LOC_Os03g62180, Receptor-like serine/threonine-protein kinase, Oryza sativa

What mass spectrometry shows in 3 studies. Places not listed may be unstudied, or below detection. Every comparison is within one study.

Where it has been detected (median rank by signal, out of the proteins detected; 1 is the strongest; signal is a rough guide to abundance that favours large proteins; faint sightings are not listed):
• leaf (Oryza sativa with Magnaporthe oryzae) — #1000 of 2300 (1 study)
• leaf — #1900 of 4500 (2 studies, 1500 to 2300)
• shoot — #2000 of 4300 (1 study)
• shoot (Oryza sativa with Rhizoctonia solani) — #2000 of 4300 (1 study)

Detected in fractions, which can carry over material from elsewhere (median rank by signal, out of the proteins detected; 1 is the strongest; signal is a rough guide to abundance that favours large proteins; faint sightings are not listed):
• shoot, extracellular vesicles (Oryza sativa with Rhizoctonia solani) — #490 of 3300 (1 study)
• shoot, extracellular vesicles — #560 of 3900 (1 study)